**CLB1 protein (Calcium-dependent lipid binding) protein (P0492E07.115) in Oryza sativa**

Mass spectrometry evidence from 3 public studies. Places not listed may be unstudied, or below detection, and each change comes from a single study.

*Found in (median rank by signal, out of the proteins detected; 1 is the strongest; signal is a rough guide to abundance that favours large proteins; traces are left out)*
* leaf; #2600 of 7700 (2 studies, 2000 to 3300)
* seed; #2700 of 6000 (1 study)
* seedling; #2900 of 4200 (1 study)

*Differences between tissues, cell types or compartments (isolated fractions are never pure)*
* Oryza sativa; seed vs leaf: 1.6x lower (n=3)